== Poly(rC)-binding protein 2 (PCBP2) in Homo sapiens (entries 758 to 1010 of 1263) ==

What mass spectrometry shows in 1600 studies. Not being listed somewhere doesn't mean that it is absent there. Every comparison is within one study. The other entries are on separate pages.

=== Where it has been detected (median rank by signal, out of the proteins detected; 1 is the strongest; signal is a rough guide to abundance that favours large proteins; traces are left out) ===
triple-negative breast cancer cells | rank 770 of 2300 (1 study)
N/TERT-1 keratinocytes | rank 1300 of 6900 (1 study)
subcutaneous adipose tissue | rank 900 of 3100 (4 studies, 660 to 1000)
iPSC-derived astrocytes (Homo sapiens with JC polyomavirus) | rank 1400 of 7600 (1 study)
visceral adipose tissue | rank 780 of 2300 (3 studies, 770 to 1300)
dorsolateral prefrontal cortex | rank 880 of 2800 (1 study)
internal thoracic artery endothelial cells | rank 910 of 3000 (1 study)
craniopharyngioma | rank 1000 of 3600 (1 study)
coronary artery smooth muscle cells | rank 1000 of 3800 (1 study)
JJN-3 cells | rank 1500 of 8400 (1 study)
pancreatic stroma | rank 750 of 2000 (1 study)
MRC-5 cells (Homo sapiens with Simian adenovirus Y25 with Severe acute respiratory syndrome coronavirus 2) | rank 1300 of 5900 (1 study)
THP-1 macrophages (Homo sapiens with Vaccinia virus) | rank 1400 of 7200 (1 study)
OKF6/TERT1 cells | rank 1100 of 4100 (1 study)
OCI cells | rank 910 of 2900 (1 study)
mammary gland | rank 520 of 950 (1 study)
drain fluid | rank 650 of 1500 (1 study)
ABC-1 cells | rank 980 of 3300 (1 study)
lymphoblastoid cells | rank 1000 of 3600 (2 studies, 730 to 1300)
follicular fluid | rank 540 of 980 (1 study)
dermal interstitial fluid | rank 620 of 1300 (1 study)
ileum | rank 1000 of 3500 (1 study)
SF188 cells | rank 920 of 2800 (1 study)
bone marrow plasma cells | rank 1200 of 4900 (2 studies, 900 to 1500)
intermediate monocytes | rank 1100 of 4100 (1 study)
sonicate fluid | rank 930 of 2700 (1 study)
liver spheroids | rank 1100 of 3700 (2 studies, 770 to 1400)
HFF cells infected with parasites (Toxoplasma gondii with Homo sapiens) | rank 1100 of 4000 (1 study)
3D intestinal model | rank 590 of 1100 (1 study)
glioblastoma primary cells | rank 1000 of 3200 (1 study)
interventricular septum | rank 1300 of 5400 (1 study)
iPSC-derived neural cells | rank 1600 of 8300 (1 study)
osteoblasts | rank 1500 of 7100 (1 study)
infrarenal aorta | rank 870 of 2300 (1 study)
T2 cells | rank 1200 of 4700 (1 study)
ascending colon | rank 860 of 2300 (1 study)
occipital artery | rank 1200 of 4200 (1 study)
NCI-H929 cells | rank 1700 of 8500 (1 study)
CA1 region of hippocampus | rank 1400 of 5300 (1 study)
endothelial cells | rank 960 of 2700 (2 studies, 560 to 1400)
1BR3-hTERT cells | rank 1600 of 7400 (1 study)
3D intestinal model (Homo sapiens with Entamoeba histolytica) | rank 670 of 1200 (1 study)
midbrain organoids | rank 1300 of 4400 (2 studies, 290 to 2200)
SNU-C5 cells (Homo sapiens with Escherichia coli) | rank 1800 of 9100 (1 study)
myocardium | rank 1000 of 2800 (1 study)
neutrophils | rank 1100 of 3200 (3 studies, 730 to 1300)
RD cells (Homo sapiens with Enterovirus A71) | rank 980 of 2600 (1 study)
iPSC-derived neuronal cells | rank 1700 of 7600 (1 study)
urothelial tumor cells | rank 1200 of 3700 (1 study)
intestine | rank 970 of 2400 (2 studies, 880 to 1100)
SNU-C5 cells | rank 1800 of 8000 (1 study)
U1 cells (Homo sapiens with Human immunodeficiency virus 1) | rank 1600 of 6400 (1 study)
SNU-423 cells | rank 1600 of 6600 (1 study)
prefrontal cortex | rank 1400 of 5000 (2 studies, 830 to 2000)
3D bone model | rank 1200 of 3300 (1 study)
meninges | rank 1100 of 2800 (2 studies, 940 to 1200)
AML blasts | rank 1600 of 5800 (2 studies, 340 to 2800)
hepatocytes | rank 1200 of 3500 (7 studies, 690 to 1400)
uterine fluid | rank 1000 of 2400 (1 study)
skull | rank 1400 of 4200 (2 studies, 810 to 2000)
infected red blood cells (Plasmodium falciparum with Homo sapiens) | rank 940 of 1900 (1 study)
Hep3B2.1-7 cells | rank 1800 of 6600 (1 study)
urothelial tumoroids | rank 1400 of 3800 (1 study)
SW480 and SW620 cells | rank 1300 of 3700 (1 study)
MCF7 and T47D cells | rank 1900 of 7400 (1 study)
pericytes (Homo sapiens with Human immunodeficiency virus 1 with Severe acute respiratory syndrome coronavirus 2) | rank 1800 of 6500 (1 study)
ileal surface epithelium | rank 720 of 1100 (1 study)
mitral valve | rank 1200 of 3000 (1 study)
NB1 cells | rank 2100 of 8300 (2 studies, 200 to 3900)
CHME3 cells | rank 1400 of 3800 (1 study)
intervertebral disc | rank 840 of 1400 (1 study)
oocytes | rank 990 of 1900 (1 study)
metastatic pancreatic ductal adenocarcinoma tumor | rank 1900 of 7000 (1 study)
pericytes (Homo sapiens with Severe acute respiratory syndrome coronavirus 2) | rank 1800 of 6500 (1 study)
gastric tumor stroma | rank 900 of 1500 (1 study)
SGBS preadipocytes | rank 1200 of 2600 (1 study)
right atrium | rank 1700 of 5200 (2 studies, 900 to 2400)
astrocytes (Homo sapiens with Severe acute respiratory syndrome coronavirus 2) | rank 1700 of 5600 (1 study)
gastric tumor tissue | rank 910 of 1500 (1 study)
tubulointerstitium | rank 850 of 1300 (1 study)
decidua | rank 1000 of 1900 (1 study)
pericytes | rank 2000 of 6500 (1 study)
astrocytes (Homo sapiens with Human immunodeficiency virus 1 with Severe acute respiratory syndrome coronavirus 2) | rank 1800 of 5600 (1 study)
QH cells | rank 1500 of 3500 (1 study)
mural thrombus | rank 1100 of 1700 (1 study)
surgical drain fluid | rank 1100 of 1700 (1 study)
synovial membrane | rank 2200 of 7000 (1 study)
gingival fibroblasts (Homo sapiens with Human alphaherpesvirus 1) | rank 2000 of 5200 (1 study)
fibroblasts (Homo sapiens with Human betaherpesvirus 5) | rank 2300 of 6900 (1 study)
soleus muscle | rank 2000 of 4700 (2 studies, 940 to 3100)
breast cell lines | rank 1500 of 2300 (1 study)
skeletal muscle fibers | rank 1400 of 2000 (3 studies, 740 to 1700)
pelvis bone marrow | rank 2300 of 5500 (1 study)
urine | rank 1500 of 2300 (2 studies, 1400 to 1600)
cartilage chondrocytes | rank 1800 of 3100 (1 study)
iris | rank 1700 of 2800 (1 study)
muscle-tendon tissue | rank 1800 of 3000 (1 study)
monocyte-derived mature dendritic cells | rank 2200 of 3900 (1 study)
OMM2.3 cells | rank 2000 of 3300 (1 study)
spleen | rank 2100 of 3200 (1 study)
skull bone marrow | rank 2600 of 4300 (1 study)
jejunal enteroids | rank 3400 of 6700 (1 study)
jejunal mucosa | rank 3400 of 6400 (1 study)
pleura | rank 3300 of 5500 (1 study)
lung microvascular endothelial cells | rank 3100 of 4600 (1 study)
jejunal enterocytes | rank 4000 of 6200 (1 study)

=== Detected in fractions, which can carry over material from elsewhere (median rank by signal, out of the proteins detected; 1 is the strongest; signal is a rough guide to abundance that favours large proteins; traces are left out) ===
LAPC-4 cells, extracellular vesicles | rank 45 of 5600 (1 study)
HEK293F cells, nucleus | rank 64 of 5100 (1 study)
SK-MEL-147 cells, extracellular vesicles | rank 20 of 500 (1 study)
HIPEC cells, extracellular vesicles | rank 52 of 2200 (1 study)
naive pluripotent stem cells, chromatin | rank 90 of 5600 (1 study)
BLaER1 cells, chromatin | rank 86 of 4800 (1 study)
HIPEC cells, extracellular vesicles (Homo sapiens with Human betaherpesvirus 5) | rank 63 of 2300 (1 study)
HEK293F cells, cytoplasm | rank 110 of 5700 (1 study)
T128 cells, cell surface | rank 77 of 2800 (1 study)
HD-MB03 cells, nucleus | rank 72 of 2200 (1 study)
NCCIT cells, membranes | rank 93 of 3400 (1 study)
HEK293 cells, nucleoplasm | rank 100 of 3700 (2 studies, 67 to 130)
engineered vascular tissue, ECM-enriched extract (guanidine) | rank 160 of 7800 (1 study)
engineered vascular tissue, soluble extract | rank 160 of 8100 (1 study)
16HBE14o- cells, microvesicles | rank 120 of 3800 (1 study)
rhabdomyosarcoma cells, membranes | rank 140 of 4500 (1 study)
HEK293F cells, cytosol | rank 120 of 2900 (1 study)
IMR-90 cells, insoluble fraction | rank 200 of 7300 (1 study)
BEAS-2B cells, nucleus | rank 150 of 3600 (1 study)
HEK293 cells, soluble fraction | rank 160 of 4300 (1 study)
MDS-L cells, nucleus | rank 120 of 2400 (1 study)
HEK293F cells, sucrose cushion pellet | rank 110 of 2000 (1 study)
kidney organoids, extracellular matrix | rank 150 of 3500 (1 study)
KE-37 cells, centrosomes | rank 140 of 3000 (1 study)
foreskin fibroblasts, cytoplasm | rank 200 of 5900 (1 study)
vascular smooth muscle cells, extracellular vesicles | rank 160 of 3900 (1 study)
HEK293 cells, polysome fractions 9-10 | rank 140 of 2900 (1 study)
SU-DHL-5 cells, chromatin | rank 170 of 3400 (1 study)
induced pluripotent stem cells, mitochondria-enriched membranes | rank 180 of 3300 (1 study)
KU812 cells, RNA-binding proteome | rank 110 of 1400 (1 study)
HEK293T cells, FUS droplets | rank 150 of 2400 (1 study)
HEK293 cells, chromatin | rank 220 of 4500 (1 study)
U2OS cells, chromatin | rank 200 of 3600 (2 studies, 120 to 270)
virions (Zaire ebolavirus with Homo sapiens) | rank 190 of 3300 (1 study)
U2OS cells, SDS-insoluble fraction | rank 110 of 1000 (1 study)
foreskin fibroblasts, nucleus | rank 230 of 4500 (1 study)
KBM-7 cells, chromatin | rank 200 of 3200 (1 study)
iPSC-derived cardiac fibroblast matrix, decellularized extracellular matrix | rank 270 of 5700 (1 study)
apoptotic bodies, extracellular vesicles | rank 180 of 2200 (1 study)
MCF7 cells, extracellular vesicles | rank 190 of 2600 (1 study)
virions (Human betaherpesvirus 5 with Homo sapiens) | rank 160 of 1800 (1 study)
16HBE14o- cells, microvesicles (Homo sapiens with Mycobacteroides abscessus) | rank 260 of 4500 (1 study)
BEAS-2B cells, cytoplasm | rank 250 of 3800 (1 study)
NGP cells, plasma membrane | rank 300 of 5500 (1 study)
LN-18 cells, culture medium | rank 94 of 510 (1 study)
frontal cortex, sarkosyl-insoluble fraction | rank 190 of 2100 (1 study)
HEK293 cells, cytosol | rank 250 of 3500 (1 study)
pancreatic cancer cell lines, nucleus | rank 240 of 2800 (1 study)
U2OS cells, nucleus | rank 230 of 2300 (2 studies, 160 to 300)
brain microvascular endothelial cells, extracellular vesicles | rank 220 of 2200 (2 studies, 220 to 230)
kidney organoids, cellular fraction | rank 320 of 4100 (1 study)
MCF7 cells, cytosol | rank 140 of 810 (1 study)
MDA-MB-231 cells, nucleus | rank 340 of 4600 (1 study)
SH-SY5Y cells, plasma membrane | rank 340 of 4600 (1 study)
Jurkat cells, nucleus | rank 220 of 1900 (1 study)
NBL-S cells, plasma membrane | rank 360 of 4800 (1 study)
HCT116 cells, nucleus | rank 310 of 3500 (3 studies, 210 to 440)
fetal cortex cerebroids, soluble ECM fraction | rank 280 of 2800 (1 study)
HCC4018 cells, culture medium | rank 200 of 1500 (1 study)
substantia nigra, neuromelanin granules | rank 230 of 1800 (1 study)
IMR-90 cells, soluble fraction | rank 450 of 7100 (1 study)
fetal cortex cerebroids, insoluble extracellular matrix fraction | rank 270 of 2500 (1 study)
THP-1 cells, culture medium | rank 240 of 2000 (1 study)
HEK293 cells, polysome fractions 11-20 | rank 270 of 2300 (1 study)
RPE1 cells, DNA-protein cross-links | rank 270 of 2200 (1 study)
mammary epithelial cells, ribosomes | rank 170 of 880 (1 study)
HEK293 cells, exported nanoparticle-condensate complexes | rank 290 of 2500 (1 study)
fibroblasts, organelles | rank 470 of 6700 (1 study)
T98G cells, culture medium | rank 120 of 450 (1 study)
fibroblasts, culture medium | rank 120 of 400 (1 study)
JEG-3 cells, extracellular vesicles (Homo sapiens with Zika virus) | rank 240 of 1600 (1 study)
HEK293F cells, microsomes | rank 350 of 3500 (1 study)
SH-SY5Y cells, cell surface | rank 290 of 2300 (1 study)
neuroblastoma xenograft, plasma membrane | rank 400 of 4300 (1 study)
fibroblasts, organelles (Homo sapiens with Murine respirovirus) | rank 510 of 6700 (1 study)
Expi293F cells, extracellular vesicles | rank 330 of 2900 (1 study)
induced pluripotent stem cells, culture medium | rank 250 of 1600 (1 study)
fibroblasts, cytosol | rank 490 of 6100 (1 study)
fibroblasts, cytosol (Homo sapiens with Murine respirovirus) | rank 490 of 5900 (1 study)
prostate cancer cells, culture medium | rank 380 of 3600 (2 studies, 110 to 660)
KM12L4a cells, culture medium | rank 340 of 2700 (1 study)
cerebral cortex, insoluble fraction | rank 230 of 1200 (1 study)
MRC-5 cells, membranes | rank 350 of 2800 (1 study)
A549 cells, nucleus | rank 260 of 1500 (1 study)
BJ fibroblasts, protein aggregates | rank 260 of 1500 (1 study)
THP-1 macrophages, lipid droplets | rank 260 of 1600 (1 study)
fibroblasts, nucleus (Homo sapiens with Murine respirovirus) | rank 550 of 6600 (1 study)
NLF cells, plasma membrane | rank 440 of 4300 (1 study)
H1299 cells, nuclear inclusions | rank 390 of 3300 (1 study)
MIA PaCa-2 cells, membranes | rank 330 of 2300 (1 study)
breast cancer bone metastatic cells, Dact1 condensates | rank 230 of 1100 (1 study)
MEG-01 cells, secretome | rank 340 of 2300 (1 study)
MM.1S cells, cell surface | rank 380 of 2900 (1 study)
angular gyrus, Sarkosyl-soluble fraction | rank 440 of 4000 (1 study)
Kelly cells, culture medium | rank 190 of 690 (1 study)
fibroblasts, nucleus | rank 580 of 6600 (1 study)
NB-EBC1 cells, plasma membrane | rank 510 of 5000 (1 study)
myeloma plasma cells, cell surface | rank 330 of 2000 (1 study)
N/TERT keratinocytes, cell surface | rank 390 of 2800 (1 study)
PANC-1 cells, cell surface | rank 280 of 1400 (1 study)
SK-N-BE(2)-C cells, plasma membrane | rank 520 of 4900 (1 study)
HCT116 cells, membranes | rank 410 of 3100 (2 studies, 390 to 430)
AMO-1 cells, cell surface | rank 380 of 2600 (3 studies, 240 to 470)
cerebral cortex, microvessels | rank 580 of 6100 (1 study)
H69AR cells, membranes | rank 220 of 830 (1 study)
HUVEC, extracellular vesicles (Homo sapiens with Zika virus) | rank 200 of 660 (1 study)
glioblastoma cells, mitochondria-associated membranes | rank 660 of 7500 (1 study)
colorectal cancer organoids, culture medium | rank 480 of 3700 (1 study)
MDA-MB-231 cells, sheddome supernatant | rank 360 of 2100 (1 study)
MIA PaCa-2 cells, cell surface | rank 290 of 1300 (1 study)
U2OS cells, microtubule-enriched residue | rank 420 of 2800 (1 study)
myoblasts, membranes | rank 440 of 3000 (1 study)
LNCaP cells, extracellular vesicles | rank 500 of 3800 (1 study)
C91/PL cells, virions (Homo sapiens with Human T-lymphotropic virus 1) | rank 370 of 2100 (1 study)
Kelly cells, plasma membrane | rank 470 of 3400 (1 study)
RS4;11 cells, cell surface | rank 420 of 2600 (1 study)
RPMI 8226 cells, cell surface | rank 440 of 2900 (2 studies, 400 to 470)
HCT116 cells, cytoplasm | rank 450 of 3000 (2 studies, 370 to 520)
EBV B lymphoblastoid cells, cell surface | rank 430 of 2700 (1 study)
HEK293T cells, microsomes | rank 660 of 6400 (1 study)
U2OS cells, mitochondrial membranes | rank 500 of 3600 (1 study)
fetal cortex cerebroids, cellular CHAPS-soluble fraction | rank 430 of 2700 (1 study)
NCI-H2081 cells, culture medium | rank 320 of 1400 (1 study)
OE21 cells, culture medium | rank 290 of 1200 (1 study)
retina, extracellular vesicles | rank 300 of 1300 (1 study)
Jurkat cells, extracellular vesicles | rank 550 of 4100 (2 studies, 540 to 560)
JEG-3 cells, extracellular vesicles | rank 350 of 1600 (1 study)
PC-3 cells, extracellular vesicles | rank 530 of 3600 (1 study)
MDA-MB-231 cells, cytosol | rank 570 of 4200 (1 study)
HBEC34-KT cells, culture medium | rank 330 of 1400 (1 study)
cerebral cortex, sarkosyl-insoluble fraction | rank 380 of 1800 (1 study)
SHEP21N cells, membranes | rank 500 of 3200 (1 study)
P493-6 cells, membranes | rank 470 of 2700 (1 study)
HF-TERT fibroblasts, cell surface (Homo sapiens with human cytomegalovirus) | rank 370 of 1700 (1 study)
HUVEC, extracellular matrix deposit | rank 370 of 1700 (1 study)
SH-SY5Y cells, extracellular neuromelanin-like granules | rank 390 of 1900 (1 study)
Caco-2 cells, culture medium | rank 410 of 2000 (1 study)
Huh7 cells, polysomes | rank 300 of 1100 (1 study)
pancreatic cancer cell lines, cell surface | rank 550 of 3600 (1 study)
KOPN-8 cells, cell surface | rank 430 of 2100 (1 study)
MDA-MB-231 cells, extracellular vesicles | rank 430 of 2000 (3 studies, 300 to 520)
IMR-90 cells, lysosomes | rank 350 of 1300 (1 study)
HCT116 cells, mitochondria | rank 510 of 2700 (1 study)
MIA PaCa-2 cells, soluble fraction | rank 440 of 2000 (1 study)
HEK293 cells, mitochondria | rank 550 of 3100 (4 studies, 210 to 640)
iPSC-derived cardiomyocytes, culture medium | rank 390 of 1500 (1 study)
U937 cells, culture medium | rank 460 of 2100 (1 study)